# Danio rerio zgc:86898 Mitochondrial 2-oxoglutarate/malate carrier protein

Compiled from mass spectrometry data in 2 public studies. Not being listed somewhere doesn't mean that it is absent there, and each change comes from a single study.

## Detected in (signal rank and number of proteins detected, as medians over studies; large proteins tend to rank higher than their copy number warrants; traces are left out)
• embryo  #960 of 7700 (1 study)
• medulla oblongata  #340 of 580 (1 study)
• tectum and habenula  #390 of 720 (1 study)